== Putative proline--tRNA ligase YHR020W (YHR020W), Saccharomyces cerevisiae [P38708] ==

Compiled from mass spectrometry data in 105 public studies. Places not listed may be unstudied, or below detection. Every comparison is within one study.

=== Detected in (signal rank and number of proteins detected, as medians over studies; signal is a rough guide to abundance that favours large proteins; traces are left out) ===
- cultured cells	rank 250 of 2800 (94 studies, middle half 170 to 360)
- colonies	rank 370 of 2500 (1 study)
- meiotic cells	rank 510 of 2600 (1 study)

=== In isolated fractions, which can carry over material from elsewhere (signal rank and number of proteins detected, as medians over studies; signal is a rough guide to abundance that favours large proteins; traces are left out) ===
- cultured cells, ribosomes	rank 35 of 1900 (1 study)
- cultured cells, soluble fraction	rank 160 of 2200 (4 studies, 100 to 190)
- cultured cells, chromatin	rank 280 of 4300 (2 studies, 230 to 320)
- cultured cells, insoluble fraction	rank 240 of 3000 (2 studies, 200 to 280)
- cultured cells, cytosol	rank 240 of 2600 (1 study)
- cultured cells, nucleus	rank 320 of 3400 (2 studies, 280 to 360)
- cultured cells, polysome fraction F2 (disomes)	rank 200 of 920 (1 study)
- cultured cells, polysome fraction F4	rank 190 of 810 (1 study)
- cultured cells, polysome fraction F3	rank 200 of 840 (1 study)
- cultured cells, heavy polysome fraction F5	rank 180 of 680 (1 study)
- cultured cells, monosome fraction F1	rank 230 of 1000 (1 study)
- cultured cells, mitochondria	rank 680 of 4100 (1 study)
- cultured cells, 24,000 g pellet	rank 650 of 3400 (1 study)
- cultured cells, 12,000 g pellet	rank 700 of 3600 (1 study)
- cultured cells, 1,000 g pellet	rank 780 of 3900 (1 study)
- cultured cells, 3,000 g pellet	rank 790 of 3900 (1 study)
- cultured cells, 6,000 g pellet	rank 930 of 4000 (1 study)

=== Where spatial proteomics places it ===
- cytosol	yeast cells

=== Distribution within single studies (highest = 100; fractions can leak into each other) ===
- fractions of cultured cells: whole 100, crude membranes 16, carbonate-washed membranes 11, ER membranes, Rtn1 immunoisolation 6
- fractions of cultured cells: cytosol 100, 3,000 g pellet 27, 1,000 g pellet 25, 24,000 g pellet 20, down to 78,000 g pellet 10

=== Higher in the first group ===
- Saccharomyces cerevisiae yeast cells in beer fermentation; 24 h vs start of fermentation: 1.6-fold (n=2)
- Saccharomyces cerevisiae cells; 2 h recovery vs YPE growth, wild type: 1.6-fold (n=3)
- clarified lysate of Saccharomyces cerevisiae BY4742 cells from log-phase culture; desiccated and rehydrated soluble fraction vs total lysate: 1.6-fold (n=3)
- mitochondria isolated from Saccharomyces cerevisiae YPH499 cells; 37 °C vs 23 °C in wild type: 1.6-fold (n=4)

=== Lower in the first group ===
- wild-type Saccharomyces cerevisiae cells grown in SCD medium; tunicamycin (4 h) vs untreated: 1.7-fold (n=4)
- wild-type Saccharomyces cerevisiae cells grown in SCD medium; tunicamycin (4 h) vs untreated, in rpn4 deletion cells: 1.6-fold (n=4)
- whole-cell homogenate of Saccharomyces cerevisiae (strain SSY122) cells grown in SCD medium; 2 ug/ml tunicamycin (3 h) vs untreated: 1.7-fold (n=3)
- Saccharomyces cerevisiae cells; ethanol vs glucose as carbon source, wild type: 1.8-fold (n=4)

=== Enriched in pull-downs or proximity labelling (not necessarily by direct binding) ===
- anti-V5 pull-downs of V5-Pdr3 from W303 yeast cells vs anti-V5 pull-downs from W303 yeast cells (no V5 tag control); V5-Pdr3 pull-down vs untagged control, both under import stress: 2-fold (n=2)
- anti-FLAG pull-downs from lysed mitochondria of Saccharomyces cerevisiae; Phb2-FLAG pull-down vs untagged wild-type control, LDS elution: quantified only in Phb2-FLAG (n=3)

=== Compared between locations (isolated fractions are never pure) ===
- high-speed sedimentation fractions of cross-linked lysate of Saccharomyces cerevisiae cells expressing Myc-tagged Tpk3; pellet vs supernatant fraction, unstressed: 28-fold lower (n=3)
- Saccharomyces cerevisiae cells expressing Elo3 bait grown in SCD complete medium; Elo3-isolated ER membranes vs whole cell lysate: 4.3-fold lower (n=3)
- Saccharomyces cerevisiae cells expressing Rtn1 bait grown in SCD complete medium; Rtn1-isolated ER membranes vs whole cell lysate: 4.2-fold lower (n=3)

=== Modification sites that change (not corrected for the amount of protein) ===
- S149 phosphorylation (P38708): Saccharomyces cerevisiae wild-type cells grown in synthetic dextrose complete medium; nitrogen starvation vs exponential growth, wild type: 4-fold higher (n=6)